# Protein differences between large cell carcinoma and adenocarcinoma of the human lung [1-242 of 726]

Resected human lung tumours, mostly early stage, were profiled by deep quantitative proteomics, and large cell carcinomas were compared with adenocarcinomas. Large cell carcinoma is a poorly differentiated non-small cell lung cancer. It is defined by lacking the glandular, squamous or neuroendocrine features that would place it in another category, so it is a heterogeneous group.

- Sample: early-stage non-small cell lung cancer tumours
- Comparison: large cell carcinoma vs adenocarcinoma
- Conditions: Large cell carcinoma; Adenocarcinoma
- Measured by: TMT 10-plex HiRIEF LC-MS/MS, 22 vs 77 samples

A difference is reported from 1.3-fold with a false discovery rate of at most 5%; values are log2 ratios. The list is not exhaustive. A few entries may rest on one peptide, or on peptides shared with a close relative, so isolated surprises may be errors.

Of 11600 proteins compared, 248 were higher and 478 lower in “Large cell carcinoma” than in “Adenocarcinoma”.

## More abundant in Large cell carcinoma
DNA replication factor Cdt1 (CDT1) [Q9H211]: +1.3, 16/20 agree; solute carrier family 3 member 2 (SLC3A2) [ENSP00000444236.1]: +1.2, 13/14 agree; anillin actin binding protein (ANLN) [ENSP00000399553.1]: +1.0, 15/18 agree; Baculoviral IAP repeat-containing protein 5 (BIRC5) [O15392]: +0.9, 20/22 agree; Shugoshin 1 (SGO1) [Q5FBB7]: +0.9, 12/13 agree; Anillin (ANLN) [Q9NQW6]: +0.9, 19/22 agree; Cell division cycle protein 20 homolog (CDC20) [Q12834]: +0.9, 19/22 agree; Protein CIP2A (CIP2A) [Q8TCG1]: +0.9, 18/22 agree; Ubiquitin-conjugating enzyme E2 C (UBE2C) [O00762]: +0.9, 17/20 agree; Myb-related protein B (MYBL2) [P10244]: +0.9, 18/19 agree; Calcium homeostasis modulator protein 6 (CALHM6) [Q5R3K3]: +0.9, 17/22 agree; aurora kinase B (AURKB) [ENSP00000463636.1]: +0.9, 18/22 agree; Disks large-associated protein 5 (DLGAP5) [Q15398]: +0.8, 18/22 agree; Borealin (CDCA8) [Q53HL2]: +0.8, 19/22 agree; cell growth regulator with EF-hand domain 1 (CGREF1) [ENSP00000260595.5]: +0.8, 13/17 agree; Targeting protein for Xklp2 (TPX2) [Q9ULW0]: +0.8, 19/22 agree.
Kinesin-like protein KIF15 (KIF15) [Q9NS87]: +0.8, 20/22 agree; Kinesin-like protein KIF11 (KIF11) [P52732]: +0.8, 20/22 agree; Zinc finger protein neuro-d4 (DPF1) [Q92782]: +0.8, 12/14 agree; Cell division cycle 7-related protein kinase (CDC7) [O00311]: +0.8, 17/22 agree; DNA replication licensing factor MCM6 (MCM6) [Q14566]: +0.8, 21/22 agree; DNA replication licensing factor MCM7 (MCM7) [P33993]: +0.8, 21/22 agree; H/ACA ribonucleoprotein complex non-core subunit NAF1 (NAF1) [Q96HR8]: +0.8, 16/17 agree; Rac GTPase-activating protein 1 (RACGAP1) [Q9H0H5]: +0.8, 16/22 agree; ADP-ribosylation factor-like protein 6-interacting protein 4 (ARL6IP4) [Q66PJ3]: +0.8, 20/22 agree; DNA replication licensing factor MCM2 (MCM2) [P49736]: +0.8, 20/22 agree; Spindle and kinetochore-associated protein 3 (SKA3) [Q8IX90]: +0.8, 19/22 agree; Kinesin-like protein KIF18B (KIF18B) [Q86Y91]: +0.8, 18/21 agree; SHC SH2 domain-binding protein 1 (SHCBP1) [Q8NEM2]: +0.7, 18/22 agree; WD repeat and HMG-box DNA-binding protein 1 (WDHD1) [O75717]: +0.7, 19/22 agree; Centromere protein I (CENPI) [Q92674]: +0.7, 18/22 agree; Cytoskeleton-associated protein 2-like (CKAP2L) [Q8IYA6]: +0.7, 19/22 agree.
DNA replication complex GINS protein PSF1 (GINS1) [Q14691]: +0.7, 19/22 agree; DEP domain-containing protein 1B (DEPDC1B) [Q8WUY9]: +0.7, 15/19 agree; SKA complex subunit 1 (SKA1) [Q96BD8]: +0.7, 20/22 agree; Thymidylate synthase (TYMS) [P04818]: +0.7, 20/22 agree; Condensin complex subunit 3 (NCAPG) [Q9BPX3]: +0.7, 20/22 agree; Shugoshin 2 (SGO2) [Q562F6]: +0.7, 16/18 agree; DNA replication licensing factor MCM4 (MCM4) [P33991]: +0.7, 21/22 agree; DNA replication complex GINS protein SLD5 (GINS4) [Q9BRT9]: +0.7, 20/22 agree; Protein ECT2 (ECT2) [Q9H8V3]: +0.7, 18/22 agree; Kinetochore-associated protein 1 (KNTC1) [P50748]: +0.7, 18/22 agree; Pachytene checkpoint protein 2 homolog (TRIP13) [Q15645]: +0.7, 16/22 agree; Protein timeless homolog (TIMELESS) [Q9UNS1]: +0.7, 17/22 agree; Pre-mRNA-splicing factor CWC22 homolog (CWC22) [Q9HCG8]: +0.7, 22/22 agree; minichromosome maintenance complex component 3 (MCM3) [ENSP00000229854.5]: +0.7, 20/22 agree; Bromodomain-containing protein 2 (BRD2) [P25440]: +0.7, 22/22 agree; Perilipin-2 (PLIN2) [Q99541]: +0.7, 17/22 agree.
DNA topoisomerase 2-alpha (TOP2A) [P11388]: +0.7, 17/22 agree; Transcription factor E2F8 (E2F8) [A0AVK6]: +0.7, 14/15 agree; G2/mitotic-specific cyclin-B1 (CCNB1) [P14635]: +0.7, 20/22 agree; Cell division cycle-associated protein 2 (CDCA2) [Q69YH5]: +0.7, 19/22 agree; Centromere protein U (CENPU) [Q71F23]: +0.7, 18/22 agree; Condensin-2 complex subunit G2 (NCAPG2) [Q86XI2]: +0.7, 18/22 agree; G2 and S phase-expressed protein 1 (GTSE1) [Q9NYZ3]: +0.7, 18/22 agree; Fanconi anemia group B protein (FANCB) [Q8NB91]: +0.7, 14/16 agree; Guanylate-binding protein 5 (GBP5) [Q96PP8]: +0.7, 17/22 agree; Sororin (CDCA5) [Q96FF9]: +0.7, 21/22 agree; GTP cyclohydrolase 1 (GCH1) [P30793]: +0.7, 17/22 agree; Protein DBF4 homolog A (DBF4) [Q9UBU7]: +0.7, 15/19 agree; M-phase inducer phosphatase 3 (CDC25C) [P30307]: +0.7, 16/19 agree; Protein zwilch homolog (ZWILCH) [Q9H900]: +0.7, 18/22 agree; DNA ligase 1 (LIG1) [P18858]: +0.7, 18/22 agree; DNA replication complex GINS protein PSF2 (GINS2) [Q9Y248]: +0.7, 18/22 agree.
Centromere protein R (ITGB3BP) [Q13352]: +0.7, 17/18 agree; Structural maintenance of chromosomes protein 2 (SMC2) [O95347]: +0.7, 20/22 agree; Structural maintenance of chromosomes protein 4 (SMC4) [Q9NTJ3]: +0.7, 20/22 agree; Kinesin-like protein KIF2C (KIF2C) [Q99661]: +0.7, 20/22 agree; Kinesin-like protein KIF22 (KIF22) [Q14807]: +0.7, 20/22 agree; Aurora kinase A (AURKA) [O14965]: +0.7, 18/22 agree; Condensin-2 complex subunit D3 (NCAPD3) [P42695]: +0.7, 19/22 agree; Procollagen-lysine,2-oxoglutarate 5-dioxygenase 2 (PLOD2) [O00469]: +0.7, 17/22 agree; Chromosome-associated kinesin KIF4A (KIF4A) [O95239]: +0.7, 18/22 agree; Fanconi anemia group I protein (FANCI) [Q9NVI1]: +0.7, 17/22 agree; Metastasis-associated protein MTA1 (MTA1) [Q13330]: +0.6, 18/21 agree; Holliday junction recognition protein (HJURP) [Q8NCD3]: +0.6, 17/21 agree; Serine/threonine-protein kinase PLK1 (PLK1) [P53350]: +0.6, 18/22 agree; Serine/threonine-protein kinase haspin (HASPIN) [Q8TF76]: +0.6, 17/22 agree; Kinesin-like protein KIFC1 (KIFC1) [Q9BW19]: +0.6, 17/22 agree; Kinetochore protein NDC80 homolog (NDC80) [O14777]: +0.6, 19/22 agree.
Centromere protein L (CENPL) [Q8N0S6]: +0.6, 19/22 agree; Protein regulator of cytokinesis 1 (PRC1) [O43663]: +0.6, 17/22 agree; Ribonucleoside-diphosphate reductase subunit M2 (RRM2) [P31350]: +0.6, 20/22 agree; Maternal embryonic leucine zipper kinase (MELK) [Q14680]: +0.6, 20/22 agree; BRCA1-associated RING domain protein 1 (BARD1) [Q99728]: +0.6, 19/22 agree; Stearoyl-CoA desaturase (SCD) [O00767]: +0.6, 17/22 agree; DNA primase small subunit (PRIM1) [P49642]: +0.6, 19/22 agree; FIGNL1-interacting regulator of recombination and mitosis (FIRRM) [Q9NSG2]: +0.6, 18/22 agree; Serine/threonine-protein kinase greatwall (MASTL) [Q96GX5]: +0.6, 19/22 agree; Inner centromere protein (INCENP) [Q9NQS7]: +0.6, 21/22 agree; SPC24, NDC80 kinetochore complex component (SPC24) [ENSP00000465167.1]: +0.6, 18/22 agree; non-SMC condensin I complex subunit H (NCAPH) [ENSP00000407308.1]: +0.6, 20/22 agree; Interferon-related developmental regulator 1 (IFRD1) [O00458]: +0.6, 18/22 agree; Forkhead box protein M1 (FOXM1) [Q08050]: +0.6, 18/20 agree; Serine/arginine-rich splicing factor 7 (SRSF7) [Q16629]: +0.6, 22/22 agree; Mitotic checkpoint serine/threonine-protein kinase BUB1 (BUB1) [O43683]: +0.6, 19/22 agree.
DNA replication licensing factor MCM5 (MCM5) [P33992]: +0.6, 21/22 agree; DNA excision repair protein ERCC-6-like (ERCC6L) [Q2NKX8]: +0.6, 17/22 agree; Outer kinetochore KNL1 complex subunit KNL1 (KNL1) [Q8NG31]: +0.6, 18/22 agree; denticleless E3 ubiquitin protein ligase homolog (DTL) [ENSP00000443870.1]: +0.6, 19/22 agree; Mitotic checkpoint serine/threonine-protein kinase BUB1 beta (BUB1B) [O60566]: +0.6, 20/22 agree; Condensin complex subunit 1 (NCAPD2) [Q15021]: +0.6, 21/22 agree; Proliferation marker protein Ki-67 (MKI67) [P46013]: +0.6, 18/22 agree; Serine/threonine-protein kinase Nek2 (NEK2) [P51955]: +0.6, 8/11 agree; Uracil-DNA glycosylase (UNG) [P13051]: +0.6, 16/20 agree; Serine/threonine-protein kinase Chk1 (CHEK1) [O14757]: +0.6, 18/22 agree; Exonuclease 1 (EXO1) [Q9UQ84]: +0.6, 13/17 agree; centromere protein H (CENPH) [ENSP00000426014.1]: +0.6, 17/22 agree; DNA polymerase epsilon subunit 2 (POLE2) [P56282]: +0.6, 17/22 agree; Kinetochore protein Spc25 (SPC25) [Q9HBM1]: +0.6, 19/22 agree; REST corepressor 2 (RCOR2) [Q8IZ40]: +0.6, 15/20 agree; Cystathionine beta-synthase (CBS) [P35520]: +0.6, 17/22 agree.
Protein Mis18-alpha (MIS18A) [Q9NYP9]: +0.6, 18/22 agree; CDC28 protein kinase regulatory subunit 1B (CKS1B) [ENSP00000357421.1]: +0.6, 17/22 agree; Thymidine kinase, cytosolic (TK1) [P04183]: +0.6, 19/22 agree; DNA mismatch repair protein Msh6 (MSH6) [P52701]: +0.6, 17/22 agree; Chromatin assembly factor 1 subunit B (CHAF1B) [Q13112]: +0.6, 20/22 agree; Dual specificity protein kinase TTK (TTK) [P33981]: +0.6, 20/22 agree; Separin (ESPL1) [Q14674]: +0.6, 15/17 agree; Breast cancer type 1 susceptibility protein (BRCA1) [P38398]: +0.6, 18/22 agree; Cyclin-dependent kinase 1 (CDK1) [P06493]: +0.6, 19/22 agree.

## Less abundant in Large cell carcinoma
Choline transporter-like protein 4 (SLC44A4) [Q53GD3]: -1.4, 22/22 agree; Mucin-3A (MUC3A) [Q02505]: -1.4, 10/10 agree; Gap junction beta-1 protein (GJB1) [P08034]: -1.3, 21/21 agree; Small integral membrane protein 22 (SMIM22) [K7EJ46]: -1.3, 22/22 agree; Mucin-5B (MUC5B) [Q9HC84]: -1.3, 22/22 agree; Adhesion G-protein coupled receptor D1 (ADGRD1) [Q6QNK2]: -1.2, 14/14 agree; dynein axonemal heavy chain 6 (DNAH6) [ENSP00000237449.6]: -1.2, 10/10 agree; Caldesmon (CALD1) [Q05682]: -1.2, 21/22 agree; Scavenger receptor class A member 5 (SCARA5) [Q6ZMJ2]: -1.1, 17/17 agree; Napsin-A (NAPSA) [O96009]: -1.1, 20/22 agree; Aquaporin-5 (AQP5) [P55064]: -1.1, 21/22 agree; Mitochondria-eating protein (SPATA18) [Q8TC71]: -1.1, 13/16 agree; UPF0764 protein C16orf89 (C16orf89) [Q6UX73]: -1.1, 21/22 agree; WAP four-disulfide core domain protein 2 (WFDC2) [Q14508]: -1.0, 12/14 agree; Ketimine reductase mu-crystallin (CRYM) [Q14894]: -1.0, 21/22 agree; Polymeric immunoglobulin receptor (PIGR) [P01833]: -1.0, 20/22 agree.
Calcyphosin-like protein (CAPSL) [Q8WWF8]: -1.0, 9/10 agree; Bcl-2-like protein 15 (BCL2L15) [Q5TBC7]: -1.0, 21/22 agree; Microfibril-associated glycoprotein 4 (MFAP4) [P55083]: -1.0, 22/22 agree; G-protein coupled receptor family C group 5 member C (GPRC5C) [Q9NQ84]: -1.0, 19/22 agree; C-C motif chemokine ligand 28 (CCL28) [ENSP00000422369.1]: -1.0, 15/16 agree; Phospholipase A2, membrane associated (PLA2G2A) [P14555]: -1.0, 19/22 agree; Protein FAM3B (FAM3B) [P58499]: -1.0, 21/22 agree; spermatogenesis associated 18 (SPATA18) [ENSP00000421204.1]: -1.0, 16/18 agree; membrane spanning 4-domains A15 (MS4A15) [ENSP00000413918.2]: -1.0, 12/14 agree; Hexokinase HKDC1 (HKDC1) [Q2TB90]: -0.9, 20/22 agree; Secretoglobin family 3A member 2 (SCGB3A2) [Q96PL1]: -0.9, 19/22 agree; Endomucin (EMCN) [Q9ULC0]: -0.9, 17/22 agree; V-set and immunoglobulin domain-containing protein 2 (VSIG2) [Q96IQ7]: -0.9, 14/14 agree; Mast cell carboxypeptidase A (CPA3) [P15088]: -0.9, 20/22 agree; Desmin (DES) [P17661]: -0.9, 19/22 agree; Chloride intracellular channel protein 6 (CLIC6) [Q96NY7]: -0.9, 18/22 agree.
All-trans-retinol dehydrogenase [NAD(+)] ADH1B (ADH1B) [P00325]: -0.9, 19/22 agree; Four and a half LIM domains protein 5 (FHL5) [Q5TD97]: -0.9, 18/22 agree; ABC-type organic anion transporter ABCA8 (ABCA8) [O94911]: -0.9, 19/22 agree; LIM domain-binding protein 3 (LDB3) [O75112]: -0.9, 18/19 agree; 15-hydroxyprostaglandin dehydrogenase [NAD(+)] (HPGD) [P15428]: -0.9, 20/22 agree; Glycogen phosphorylase, muscle form (PYGM) [P11217]: -0.9, 19/22 agree; Glycerol-3-phosphate dehydrogenase [NAD(+)], cytoplasmic (GPD1) [P21695]: -0.9, 20/22 agree; Sorbin and SH3 domain-containing protein 2 (SORBS2) [O94875]: -0.9, 12/12 agree; Adipogenesis regulatory factor (ADIRF) [Q15847]: -0.9, 18/22 agree; Gastricsin (PGC) [P20142]: -0.9, 17/22 agree; Fibulin-5 (FBLN5) [Q9UBX5]: -0.9, 21/22 agree; sodium voltage-gated channel alpha subunit 7 (SCN7A) [ENSP00000386796.1]: -0.9, 21/22 agree; Glutamate-rich protein 3 (ERICH3) [Q5RHP9]: -0.9, 21/22 agree; EF-hand domain-containing family member C2 (EFHC2) [Q5JST6]: -0.9, 14/15 agree; Protein Wnt-4 (WNT4) [P56705]: -0.9, 20/21 agree; hemicentin 1 (HMCN1) [ENSP00000406205.1]: -0.9, 17/22 agree.
radial spoke head 3 homolog (RSPH3) [ENSP00000356036.1]: -0.9, 12/12 agree; Chymase (CMA1) [P23946]: -0.9, 20/22 agree; DnaJ homolog subfamily B member 13 (DNAJB13) [P59910]: -0.9, 19/21 agree; Calsequestrin-2 (CASQ2) [O14958]: -0.9, 19/20 agree; Radial spoke head protein 9 homolog (RSPH9) [Q9H1X1]: -0.9, 17/20 agree; Growth arrest-specific protein 2 (GAS2) [O43903]: -0.8, 16/17 agree; Methanethiol oxidase (SELENBP1) [Q13228]: -0.8, 20/22 agree; Sodium/glucose cotransporter 1 (SLC5A1) [P13866]: -0.8, 19/20 agree; Pulmonary surfactant-associated protein B (SFTPB) [P07988]: -0.8, 19/22 agree; placenta specific 9 (PLAC9) [ENSP00000361344.1]: -0.8, 13/13 agree; Epidermal retinol dehydrogenase 2 (SDR16C5) [Q8N3Y7]: -0.8, 17/22 agree; Serum amyloid P-component (APCS) [P02743]: -0.8, 18/22 agree; Somatomedin-B and thrombospondin type-1 domain-containing protein (SBSPON) [Q8IVN8]: -0.8, 19/22 agree; Nucleoside diphosphate kinase homolog 5 (NME5) [P56597]: -0.8, 15/15 agree; Filamin-B (FLNB) [O75369]: -0.8, 20/22 agree; Phosphoglucomutase-like protein 5 (PGM5) [Q15124]: -0.8, 21/22 agree.
Roundabout homolog 2 (ROBO2) [Q9HCK4]: -0.8, 18/22 agree; Tektin-2 (TEKT2) [Q9UIF3]: -0.8, 14/14 agree; Collagen alpha-1(X) chain (COL10A1) [Q03692]: -0.8, 16/22 agree; Anterior gradient protein 3 (AGR3) [Q8TD06]: -0.8, 16/22 agree; Matrilysin (MMP7) [P09237]: -0.8, 19/22 agree; Solute carrier family 15 member 2 (SLC15A2) [Q16348]: -0.8, 17/22 agree; Adenylate kinase 8 (AK8) [Q96MA6]: -0.8, 14/15 agree; Tubulin polymerization-promoting protein (TPPP) [O94811]: -0.8, 19/22 agree; Long-chain-fatty-acid--CoA ligase 5 (ACSL5) [Q9ULC5]: -0.8, 21/22 agree; Flavin-containing monooxygenase 5 (FMO5) [P49326]: -0.8, 20/22 agree; Parkin coregulated gene protein (PACRG) [Q96M98]: -0.8, 19/19 agree; Creatine kinase S-type, mitochondrial (CKMT2) [P17540]: -0.8, 18/22 agree; Sodium-dependent lysophosphatidylcholine symporter 1 (MFSD2A) [Q8NA29]: -0.8, 14/17 agree; spermatogenesis associated 6 (SPATA6) [ENSP00000379502.4]: -0.8, 20/22 agree; Regucalcin (RGN) [Q15493]: -0.8, 21/22 agree; Matrix Gla protein (MGP) [P08493]: -0.8, 20/22 agree.
Integrin alpha-7 (ITGA7) [Q13683]: -0.8, 19/22 agree; MAM domain-containing protein 2 (MAMDC2) [Q7Z304]: -0.8, 18/22 agree; Vascular endothelial growth factor D (VEGFD) [O43915]: -0.8, 18/22 agree; Specifically androgen-regulated gene protein (SARG) [Q9BW04]: -0.8, 18/22 agree; Sperm-associated antigen 6 (SPAG6) [O75602]: -0.8, 16/17 agree; calpain 9 (CAPN9) [ENSP00000355626.2]: -0.8, 17/20 agree; Integrin alpha-8 (ITGA8) [P53708]: -0.8, 21/22 agree; solute carrier family 44 member 3 (SLC44A3) [ENSP00000436661.1]: -0.8, 18/19 agree; Potassium channel subfamily K member 5 (KCNK5) [O95279]: -0.8, 16/20 agree; Ammonium transporter Rh type A (RHAG) [Q02094]: -0.8, 15/18 agree; STEAP4 metalloreductase (STEAP4) [ENSP00000394399.1]: -0.7, 16/22 agree; Carbonic anhydrase 3 (CA3) [P07451]: -0.7, 19/22 agree; Signal peptide, CUB and EGF-like domain-containing protein 2 (SCUBE2) [Q9NQ36]: -0.7, 18/22 agree; Iodotyrosine deiodinase 1 (IYD) [Q6PHW0]: -0.7, 18/22 agree; C-type lectin domain family 4 member K (CD207) [Q9UJ71]: -0.7, 19/22 agree; Calcyphosin (CAPS) [Q13938]: -0.7, 18/22 agree.
selectin P (SELP) [ENSP00000391694.2]: -0.7, 18/22 agree; Gamma-sarcoglycan (SGCG) [Q13326]: -0.7, 15/20 agree; Tropomodulin-1 (TMOD1) [P28289]: -0.7, 19/22 agree; Leucine-rich repeat LGI family member 4 (LGI4) [Q8N135]: -0.7, 19/22 agree; Breast carcinoma-amplified sequence 1 (BCAS1) [O75363]: -0.7, 18/22 agree; Tubulin polymerization-promoting protein family member 3 (TPPP3) [Q9BW30]: -0.7, 21/22 agree; Glutaminase kidney isoform, mitochondrial (GLS) [O94925]: -0.7, 18/22 agree; Solute carrier family 22 member 3 (SLC22A3) [O75751]: -0.7, 13/17 agree; Collagen alpha-5(IV) chain (COL4A5) [P29400]: -0.7, 12/14 agree; Calcineurin B homologous protein 3 (TESC) [Q96BS2]: -0.7, 17/22 agree; Mimecan (OGN) [P20774]: -0.7, 17/22 agree; Protein NDNF (NDNF) [Q8TB73]: -0.7, 18/22 agree; ATP13A4 [ENSP00000376238.3]: -0.7, 17/22 agree; Muscleblind-like protein 3 (MBNL3) [Q9NUK0]: -0.7, 9/10 agree; Ankyrin repeat domain-containing protein 65 (ANKRD65) [E5RJM6]: -0.7, 17/19 agree; Amine oxidase [flavin-containing] A (MAOA) [P21397]: -0.7, 21/22 agree.
Antileukoproteinase (SLPI) [P03973]: -0.7, 19/22 agree; PDZ domain-containing protein MAGIX (MAGIX) [Q9H6Y5]: -0.7, 20/20 agree; Prostate androgen-regulated mucin-like protein 1 (PARM1) [Q6UWI2]: -0.7, 18/20 agree; Ras-related protein Rab-27B (RAB27B) [O00194]: -0.7, 18/22 agree; Nostrin (NOSTRIN) [Q8IVI9]: -0.7, 18/22 agree; Protein FAM83E (FAM83E) [Q2M2I3]: -0.7, 14/17 agree; Radial spoke head protein 4 homolog A (RSPH4A) [Q5TD94]: -0.7, 20/22 agree; sorbin and SH3 domain containing 1 (SORBS1) [ENSP00000489022.1]: -0.7, 20/22 agree; Protein stum homolog (STUM) [Q69YW2]: -0.7, 15/19 agree.

Proteins higher in large cell carcinoma are largely cell-cycle machinery: MCM replication licensing factors, CDT1, aurora kinase B, survivin (BIRC5), CDC20 and mitotic kinesins. This points to faster proliferation. Lower proteins include the glandular and secretory markers of adenocarcinoma, such as napsin-A, MUC5B, PIGR and WFDC2, together with the smooth muscle protein caldesmon, which may reflect differences in tissue composition.